WDFY3 (WD repeat and FYVE domain containing 3) in Chlorocebus sabaeus

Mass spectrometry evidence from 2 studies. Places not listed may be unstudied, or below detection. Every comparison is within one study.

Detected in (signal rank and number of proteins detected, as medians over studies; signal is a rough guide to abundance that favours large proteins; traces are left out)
- Vero E6 cells; rank 2200 of 4000 (1 study)
- Vero E6 cells (Chlorocebus sabaeus with Severe acute respiratory syndrome coronavirus 2); rank 2200 of 4300 (1 study)
- COS-7 cells; rank 5000 of 7900 (1 study)